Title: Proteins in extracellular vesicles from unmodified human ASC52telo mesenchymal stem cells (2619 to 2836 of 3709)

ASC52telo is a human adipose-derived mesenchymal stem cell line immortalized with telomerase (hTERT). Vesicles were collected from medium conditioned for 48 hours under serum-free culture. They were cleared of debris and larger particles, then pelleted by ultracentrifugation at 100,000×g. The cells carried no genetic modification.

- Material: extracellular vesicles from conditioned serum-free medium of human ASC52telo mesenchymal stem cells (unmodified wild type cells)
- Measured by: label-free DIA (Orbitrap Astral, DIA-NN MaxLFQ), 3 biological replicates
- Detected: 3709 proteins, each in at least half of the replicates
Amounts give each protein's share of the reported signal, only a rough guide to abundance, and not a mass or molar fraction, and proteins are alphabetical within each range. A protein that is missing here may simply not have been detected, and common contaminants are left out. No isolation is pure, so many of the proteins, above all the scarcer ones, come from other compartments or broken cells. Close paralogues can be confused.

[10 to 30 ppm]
symbol,usual location
ARFGEF1,cytoplasm and perinuclear region
ATP6V1H,cytoplasmic vesicle and clathrin-coated vesicle membrane
CCZ1B/CCZ1,lysosome
DNAAF10,dynein axonemal particle
DNAJC1,endoplasmic reticulum and nucleus
ERGIC1,endoplasmic reticulum and Golgi
FKBP15,cytoplasm and cell projection
FXR2,cytoplasm and cytoplasmic ribonucleoprotein granule
GATD3,mitochondrion
GMPPA,cytoplasm
MKI67,chromosome and nucleus
NAE1,cell membrane
NCEH1,cell membrane and microsome
PITRM1,mitochondrion
PPFIA1,cytoplasm and cell cortex
PRPS1L1/PRPS2,
RABGGTA,
RMDN3,mitochondrion and cytoplasm
SEC61A2/SEC61A1,endoplasmic reticulum
SHOC2,cytoplasm and nucleus
SMPDL3A,secreted
STEAP1/STEAP1B,endosome membrane and cell membrane
THYN1,nucleus
VPS33A,cytoplasmic vesicle and late endosome membrane

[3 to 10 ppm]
gene,usual location
AAK1,cell membrane and membrane
ABRAXAS2,cytoplasm and nucleus
ADAM15,endomembrane system and cell junction
ADISSP,secreted
ADRM1,cytoplasm and nucleus
AKAP9,Golgi and cytoplasm
ARL2,mitochondrion and cytoplasm
ASDURF,cytoplasm
ATG7,cytoplasm and preautophagosomal structure
ATP6V0A1/ATP6V0A2,cytoplasmic vesicle and clathrin-coated vesicle membrane
ATP6V1E1/ATP6V1E2,apical cell membrane and cytoplasmic vesicle
BAG6,cytoplasm and cytosol
BOD1L1,chromosome
BPGM,
C1GALT1C1,membrane
CAMK2G,sarcoplasmic reticulum membrane
CARMIL1,cytoplasm and cytoskeleton
CCDC12,
CDC5L,nucleus and cytoplasm
CDC73,nucleus
CHPF2,Golgi
CNPY3,endoplasmic reticulum
COG5,cytoplasm and cytosol
COG6,Golgi
COMMD2,cytoplasm
CPED1,
CPNE5/CPNE8,perikaryon and cell projection
CPPED1,cytoplasm
CPSF3,nucleus
CRYZL1,early endosome
CSGALNACT1,Golgi
CWC15,nucleus
CWC27,nucleus
DAP,
DDOST,endoplasmic reticulum
DHX29,cytoplasm
DNAJC17,cytoplasm and nucleus
DRG2,nucleus and cytoplasm
EHBP1L1,endosome
EIF2B2,cytoplasm and cytosol
EIF2B5,cytoplasm and cytosol
ELP1,cytoplasm and nucleus
EPHX1,microsome membrane and endoplasmic reticulum
ERH,nucleus
ERLIN2/ERLIN1,endoplasmic reticulum
EXOC1,midbody and midbody ring
EXOC2,midbody and midbody ring
EXOC3,cytoplasm and perinuclear region
EXOC5,cytoplasm and midbody
EXOC8,cytoplasm and perinuclear region
FAM98B,nucleus and cytoplasm
FBXO22,cytoplasm and nucleus
FUT11,endoplasmic reticulum
GGPS1,cytoplasm and perinuclear region
GIGYF2,
GINM1,membrane
GIT1/GIT2,cytoplasm and synapse
GLS,mitochondrion and cytoplasm
GNAI1,nucleus and cytoplasm
GOLGA2,Golgi and endoplasmic reticulum
GPX1,cytoplasm and mitochondrion
GPX4,mitochondrion and cytoplasm
GPX8,membrane
GRIPAP1,early endosome membrane and recycling endosome membrane
GRWD1,nucleus and nucleolus
GTF2F1,nucleus
HABP4,nucleus and cytoplasm
HAT1,nucleus and mitochondrion
HM13,endoplasmic reticulum and membrane
HSD17B12,endoplasmic reticulum
HYI,
IDH3A,mitochondrion
IDH3B,mitochondrion
INF2,cytoplasm and perinuclear region
INPP5A,cell membrane and cell projection
KCTD5,cytoplasm and cytosol
KEAP1,cytoplasm and nucleus
KIAA1549L,membrane
KIDINS220,membrane and late endosome
KLC2,cytoplasm and cytoskeleton
KNTC1,cytoplasm and nucleus
LAMTOR1,lysosome and late endosome membrane
LMCD1,cytoplasm and nucleus
LONP1,mitochondrion
LSM12,cytoplasm
LUZP1,cytoplasm and cytoskeleton
LYPLA1,cytoplasm and cell membrane
MAP7D1,cytoplasm and cytoskeleton
MARVELD1,cell membrane and cytoplasm
MATN3,secreted
MBNL3/MBNL2/MBNL1,nucleus and cytoplasm
MENT,secreted
METAP1,cytoplasm
MRI1,nucleus and cytoplasm
MTA2,nucleus
MTPN,cytoplasm and nucleus
MVD,cytoplasm
MYG1,nucleus and nucleoplasm
MYO1E,cytoplasm and cytoskeleton
NAA20,cytoplasm and nucleus
NADK,
NCAM2,cell membrane
NCCRP1,cytoplasm
NIPSNAP2,mitochondrion
NOLC1,nucleus and nucleolus
NOP2,nucleus and nucleolus
NUDT3,cytoplasm and nucleus
NUDT9,mitochondrion
NUP214,nucleus and nuclear pore complex
OGT,nucleus and cytoplasm
PAPOLA/PAPOLB,cytoplasm and nucleus
PCDHB16,membrane
PDE4DIP,Golgi and cytoplasm
PGM5,cell junction and adherens junction
PI4K2A,Golgi and membrane raft
PKD1,cell membrane and cell projection
PLCB1,nucleus and cytoplasm
PLCG1,cell projection and lamellipodium
PLSCR4,cell membrane and nucleus
PMM2,cytoplasm
POLA2,nucleus
POLR2E,nucleus and nucleolus
PPCS,
PPP1R9B,cytoplasm and cytoskeleton
PPP3CB,cytoplasm
PTPN1,endoplasmic reticulum
PTPN11,cytoplasm and nucleus
PTPRM,cell membrane
PXN,cytoplasm and cytoskeleton
PYCARD,cytoplasm and inflammasome
RAB11FIP5,cytoplasm and recycling endosome membrane
RABL2A/RABL2B,
RBBP5,nucleus
RMDN1,cytoplasm and cytoskeleton
RNF213,cytoplasm and cytosol
RPIA,
RPP30,nucleus and nucleolus
RPRD1B,nucleus
RRAGC,cytoplasm and nucleus
RRM2,cytoplasm and nucleus
RUFY1,early endosome membrane
SAP30BP,nucleus
SCAMP1,Golgi and recycling endosome membrane
SCARF2,membrane
SDHA,mitochondrion
SEC24B,cytoplasmic vesicle and copii-coated vesicle membrane
SERPINB2,cytoplasm and secreted
SGTA,cytoplasm and nucleus
SHC2/SHC1,
SLAIN2,cytoplasm and cytoskeleton
SLC16A2,cell membrane and apical cell membrane
SLC29A1,basolateral cell membrane and apical cell membrane
SNRPC,nucleus
SNU13,nucleus and nucleolus
SORBS2,cytoplasm and perinuclear region
SPRYD4,
SSR1,endoplasmic reticulum
STAG1,nucleus and chromosome
STRN3,cytoplasm and membrane
STX2,membrane
SUPT6H,nucleus
TBCD,cell junction and tight junction
TERF2IP,nucleus and cytoplasm
TGFBR2,cell membrane and membrane raft
TMEM43,endoplasmic reticulum and nucleus
TMEM50A,membrane
TMEM59,late endosome membrane and lysosome
TMEM87B,Golgi
TNFRSF1A,cell membrane and Golgi
TNS2,cell junction and focal adhesion
TOM1,cytoplasm and endosome membrane
TOR1A,endoplasmic reticulum and nucleus
TOR3A,cytoplasm and endoplasmic reticulum
TRIM21,cytoplasm and cytoplasmic vesicle
TRIP13,
TUBGCP3,cytoplasm and cytoskeleton
TXNDC9,cytoplasm and nucleus
UBA3,
UBE2Q1,nucleus and cell projection
UBR1,cytoplasm and cytosol
USP39,nucleus
USP48,cytoplasm and nucleus
VAPB,endoplasmic reticulum
VCAM1,cell membrane and secreted
VEGFD,secreted
VTI1B,early endosome membrane and late endosome membrane
WASH3P/WASHC1/WASH2P/…,early endosome and early endosome membrane
WBP11,nucleus and cytoplasm
WDR33,nucleus
WIPF1,cytoplasmic vesicle and cytoplasm
WIPI1,Golgi and endosome
WTAP,nucleus and nucleoplasm
ZDHHC5,cell membrane and synapse
ZFR,nucleus and cytoplasm